Proteins co-purifying with Flag-tagged GNL3 from human HEK293 cells

GNL3, also called nucleostemin, is a nucleolar GTP-binding protein involved in ribosome biogenesis, and this study links its SUMOylation to DNA end resection during homologous recombination repair. Human HEK293 cells stably expressing either Flag-tagged GNL3 or the empty Flag vector were lysed in mild detergent. Proteins bound to anti-Flag beads were released with Flag peptide and identified by mass spectrometry, so rows enriched over the vector control are candidate GNL3 partners.

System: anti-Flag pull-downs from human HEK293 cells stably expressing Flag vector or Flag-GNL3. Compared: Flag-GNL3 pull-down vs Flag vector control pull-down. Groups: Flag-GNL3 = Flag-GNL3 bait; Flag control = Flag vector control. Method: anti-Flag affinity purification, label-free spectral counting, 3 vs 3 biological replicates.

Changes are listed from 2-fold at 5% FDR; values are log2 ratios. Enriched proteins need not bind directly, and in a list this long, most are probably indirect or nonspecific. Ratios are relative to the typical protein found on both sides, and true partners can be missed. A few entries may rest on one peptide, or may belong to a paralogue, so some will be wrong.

Of 1492 proteins tested, 152 were enriched.

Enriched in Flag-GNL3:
Guanine nucleotide-binding protein-like 3 (GNL3): +6.6, q=0.01; 3'-5' RNA helicase YTHDC2 (YTHDC2): +5.0, q=0.02; RNA cytidine acetyltransferase (NAT10): +4.5, q=0.02; Large ribosomal subunit protein uL18 (RPL5): +4.3, q=0.03; Heterogeneous nuclear ribonucleoprotein Q (SYNCRIP): +3.9, q=0.03; Probable ATP-dependent RNA helicase DDX47 (DDX47): +3.8, q=0.03; Heterogeneous nuclear ribonucleoprotein R (HNRNPR): +3.7, q=0.03; Regulator of nonsense transcripts 1 (UPF1): +3.7, q=0.03; Large ribosomal subunit protein eL43 (RPL37A): +3.6, q=0.04.
Nucleolar protein 58 (NOP58): +3.5, q=0.04; General transcription factor 3C polypeptide 1 (GTF3C1): +3.5, q=0.04; Myb-binding protein 1A (MYBBP1A): +3.5, q=0.04; Heterogeneous nuclear ribonucleoprotein F (HNRNPF): +3.4, q=0.01; Large ribosomal subunit protein eL36 (RPL36): +3.4, q=0.04; Small ribosomal subunit protein mS29 (DAP3): +3.4, q=0.04; Cell growth-regulating nucleolar protein (LYAR): +3.3, q=0.04; Large ribosomal subunit protein uL13 (RPL13A): +3.2, q=0.04; Ribosome biogenesis protein BRX1 homolog (BRIX1): +3.2, q=0.04.
Replication factor C subunit 1 (RFC1): +3.2, q=0.05; Band 4.1-like protein 3 (EPB41L3): +3.2, q=0.05; Eukaryotic translation initiation factor 2A (EIF2A): +2.9, q=0.03; Small ribosomal subunit protein eS1 (RPS3A): +2.8, q=0.01; Insulin-like growth factor 2 mRNA-binding protein 3 (IGF2BP3): +2.8, q=0.05; Core histone macro-H2A.1 (MACROH2A1): +2.8, q=0.04; GTP-binding protein 4 (GTPBP4): +2.8, q=0.04; Nucleolar protein 56 (NOP56): +2.7, q=0.04; Small ribosomal subunit protein eS17 (RPS17): +2.7, q=0.04.
Nucleolar RNA helicase 2 (DDX21): +2.7, q=0.01; Ribosome biogenesis protein BMS1 homolog (BMS1): +2.5, q=0.04; DNA (cytosine-5)-methyltransferase 1 (DNMT1): +2.5, q=0.03; Small ribosomal subunit protein uS5 (RPS2): +2.5, q=0.02; Small ribosomal subunit protein eS24 (RPS24): +2.5, q=0.03; pre-rRNA 2'-O-ribose RNA methyltransferase FTSJ3 (FTSJ3): +2.5, q=0.05; Double-stranded RNA-binding protein Staufen homolog 1 (STAU1): +2.5, q=0.05; Nucleolar protein 14 (NOP14): +2.4, q=0.05; Nucleophosmin (NPM1): +2.3, q=0.03.
Interleukin enhancer-binding factor 3 (ILF3): +2.2, q=0.03; Heterogeneous nuclear ribonucleoprotein H (HNRNPH1): +2.0, q=0.02; SWI/SNF-related matrix-associated actin-dependent regulator of chromatin subfamily A member 5 (SMARCA5): +2.0, q=0.04; RNA cytosine C(5)-methyltransferase NSUN2 (NSUN2): +1.9, q=0.04; Small ribosomal subunit protein eS4, X isoform (RPS4X): +1.9, q=0.03; ATP-dependent RNA helicase A (DHX9): +1.8, q=0.02; Splicing factor U2AF 65 kDa subunit (U2AF2): +1.7, q=0.04; Small ribosomal subunit protein eS8 (RPS8): +1.6, q=0.04; Heterogeneous nuclear ribonucleoprotein M (HNRNPM): +1.6, q=0.02.
Large ribosomal subunit protein uL4 (RPL4): +1.6, q=0.05; Large ribosomal subunit protein uL3 (RPL3): +1.6, q=0.04; Heterogeneous nuclear ribonucleoprotein U (HNRNPU): +1.4, q=0.05; Transcription intermediary factor 1-beta (TRIM28): +1.3, q=0.04.

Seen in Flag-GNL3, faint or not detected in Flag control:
AP-3 complex subunit delta-1 (AP3D1): 3/3 replicates; Small ribosomal subunit protein uS19 (RPS15): 3/3 replicates; Probable ATP-dependent RNA helicase DHX37 (DHX37): 3/3 replicates; Helicase MOV-10 (MOV10): 3/3 replicates; Protein RRP5 homolog (PDCD11): 3/3 replicates; Tyrosine-protein kinase BAZ1B (BAZ1B): 3/3 replicates; SRSF protein kinase 1 (SRPK1): 3/3 replicates; Small ribosomal subunit protein eS7 (RPS7): 3/3 replicates; AP-1 complex subunit mu-1 (AP1M1): 3/3 replicates; Ribosomal RNA processing protein 1 homolog B (RRP1B): 3/3 replicates; Putative ATP-dependent RNA helicase DHX57 (DHX57): 3/3 replicates; U3 small nucleolar RNA-associated protein 14 homolog A (UTP14A): 3/3 replicates; ATP-dependent RNA helicase DDX54 (DDX54): 3/3 replicates; Ribosome biogenesis regulatory protein homolog (RRS1): 3/3 replicates; HBS1-like protein (HBS1L): 3/3 replicates; Rho guanine nucleotide exchange factor 2 (ARHGEF2): 3/3 replicates; 5'-3' exoribonuclease 2 (XRN2): 3/3 replicates; ATP-dependent RNA helicase DDX24 (DDX24): 3/3 replicates; RRP12-like protein (RRP12): 3/3 replicates; Small ribosomal subunit protein uS9m (MRPS9): 3/3 replicates; Probable ATP-dependent RNA helicase DDX27 (DDX27): 3/3 replicates; Small ribosomal subunit protein mS35 (MRPS35): 3/3 replicates; Exosome complex component 10 (EXOSC10): 3/3 replicates; Nucleolar complex protein 3 homolog (NOC3L): 3/3 replicates; Zinc finger CCCH domain-containing protein 4 (ZC3H4): 3/3 replicates; Protein virilizer homolog (VIRMA): 3/3 replicates; Probable ATP-dependent RNA helicase DDX56 (DDX56): 3/3 replicates; Polynucleotide 5'-hydroxyl-kinase NOL9 (NOL9): 3/3 replicates.
Bromodomain adjacent to zinc finger domain protein 1A (BAZ1A): 3/3 replicates; rRNA 2'-O-methyltransferase fibrillarin (FBL): 3/3 replicates; Heterogeneous nuclear ribonucleoprotein U-like protein 1 (HNRNPUL1): 3/3 replicates; Testis-expressed protein 10 (TEX10): 3/3 replicates; Small ribosomal subunit protein mS39 (PTCD3): 3/3 replicates; Small ribosomal subunit protein mS31 (MRPS31): 3/3 replicates; Ribosome production factor 2 homolog (RPF2): 3/3 replicates; NF-kappa-B-repressing factor (NKRF): 3/3 replicates; MKI67 FHA domain-interacting nucleolar phosphoprotein (NIFK): 3/3 replicates; 28S rRNA (cytosine-C(5))-methyltransferase (NSUN5): 3/3 replicates; RNA exonuclease 4 (REXO4): 3/3 replicates; La-related protein 1 (LARP1): 3/3 replicates; PHD finger protein 6 (PHF6): 3/3 replicates; p21-activated protein kinase-interacting protein 1 (PAK1IP1): 3/3 replicates; HEAT repeat-containing protein 1 (HEATR1): 3/3 replicates; G patch domain-containing protein 4 (GPATCH4): 3/3 replicates; Small ribosomal subunit protein uS5m (MRPS5): 3/3 replicates; Small ribosomal subunit protein mS27 (MRPS27): 3/3 replicates; U4/U6 small nuclear ribonucleoprotein Prp31 (PRPF31): 3/3 replicates; DNA topoisomerase 1 (TOP1): 3/3 replicates; Spermatid perinuclear RNA-binding protein (STRBP): 3/3 replicates; AP-2 complex subunit mu (AP2M1): 3/3 replicates; Bromodomain adjacent to zinc finger domain protein 2A (BAZ2A): 3/3 replicates; A-kinase anchor protein 8-like (AKAP8L): 3/3 replicates; Band 4.1-like protein 2 (EPB41L2): 3/3 replicates; Eukaryotic translation initiation factor 2D (EIF2D): 3/3 replicates; tRNA (guanine(26)-N(2))-dimethyltransferase (TRMT1): 3/3 replicates; RNA-binding protein 28 (RBM28): 3/3 replicates.
La-related protein 4B (LARP4B): 3/3 replicates; SRSF protein kinase 2 (SRPK2): 3/3 replicates; Pogo transposable element with ZNF domain (POGZ): 3/3 replicates; Probable ATP-dependent RNA helicase DDX52 (DDX52): 3/3 replicates; Dimethyladenosine transferase (DIMT1): 3/3 replicates; ATP-dependent RNA helicase DHX29 (DHX29): 3/3 replicates; Large ribosomal subunit protein eL32 (RPL32): 3/3 replicates; MAP7 domain-containing protein 1 (MAP7D1): 3/3 replicates; CCAAT/enhancer-binding protein zeta (CEBPZ): 3/3 replicates; Coiled-coil and C2 domain-containing protein 1A (CC2D1A): 3/3 replicates; Interferon-induced, double-stranded RNA-activated protein kinase (EIF2AK2): 3/3 replicates; ATP-dependent RNA helicase DDX50 (DDX50): 3/3 replicates; Large ribosomal subunit protein mL64 (GADD45GIP1): 3/3 replicates; Nucleolar GTP-binding protein 2 (GNL2): 3/3 replicates; Heterogeneous nuclear ribonucleoprotein A/B (HNRNPAB): 3/3 replicates; Ankyrin repeat and KH domain-containing protein 1 (ANKHD1): 3/3 replicates; Small ribosomal subunit protein mS25 (MRPS25): 3/3 replicates; Protein AATF (AATF): 3/3 replicates; U4/U6 small nuclear ribonucleoprotein Prp3 (PRPF3): 3/3 replicates; DNA mismatch repair protein Msh6 (MSH6): 3/3 replicates; Centromere protein V (CENPV): 3/3 replicates; Structural maintenance of chromosomes flexible hinge domain-containing protein 1 (SMCHD1): 3/3 replicates; Protein KRI1 homolog (KRI1): 3/3 replicates; RNA-binding protein 34 (RBM34): 3/3 replicates; Nucleolar protein 10 (NOL10): 3/3 replicates; General transcription factor 3C polypeptide 3 (GTF3C3): 3/3 replicates; Pescadillo homolog (PES1): 3/3 replicates; A-kinase anchor protein 8 (AKAP8): 3/3 replicates.
Ribonucleases P/MRP protein subunit POP1 (POP1): 3/3 replicates; Replication factor C subunit 5 (RFC5): 3/3 replicates; Deoxynucleotidyltransferase terminal-interacting protein 2 (DNTTIP2): 3/3 replicates; Adenylosuccinate synthetase isozyme 2 (ADSS2): 3/3 replicates; WD repeat-containing protein 3 (WDR3): 3/3 replicates; Double-stranded RNA-binding protein Staufen homolog 2 (STAU2): 3/3 replicates; Guanine nucleotide-binding protein-like 3-like protein (GNL3L): 3/3 replicates; ATP-dependent DNA/RNA helicase DHX36 (DHX36): 3/3 replicates; Large ribosomal subunit protein uL15m (MRPL15): 3/3 replicates; Transcriptional activator protein Pur-alpha (PURA): 3/3 replicates; Nitric oxide-associated protein 1 (NOA1): 3/3 replicates; Probable RNA-binding protein 19 (RBM19): 3/3 replicates; Activator of basal transcription 1 (ABT1): 3/3 replicates; U3 small nucleolar RNA-associated protein 18 homolog (UTP18): 3/3 replicates; RNA-binding protein 42 (RBM42): 3/3 replicates; Ribosome biogenesis protein SLX9 homolog (SLX9): 3/3 replicates; Large ribosomal subunit protein mL49 (MRPL49): 3/3 replicates; DNA-directed RNA polymerase III subunit RPC1 (POLR3A): 3/3 replicates; 7SK snRNA methylphosphate capping enzyme (MEPCE): 3/3 replicates.

The enriched proteins are dominated by nucleolar ribosome-biogenesis factors such as NOP56, NOP58, BMS1, GTPBP4, DDX21, PDCD11 and UTP14A, together with many ribosomal proteins, consistent with GNL3's place in the nucleolus. No nuclease step is described, so some RNA-binding proteins such as hnRNPs may co-purify through shared RNA rather than direct binding. The cells were not treated with DNA-damaging agents, so damage-induced partners may be weakly represented.